**Nucleoside diphosphate kinase (NME3), Equus caballus**

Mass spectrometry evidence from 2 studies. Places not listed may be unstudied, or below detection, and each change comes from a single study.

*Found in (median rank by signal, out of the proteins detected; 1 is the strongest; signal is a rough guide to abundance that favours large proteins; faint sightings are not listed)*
  superficial digital flexor tendon [#1300 of 4600 (1 study)]
  left atrium [#1100 of 2500 (1 study)]
  common digital extensor tendon [#1400 of 3800 (1 study)]
  deep digital flexor tendon [#1400 of 3900 (1 study)]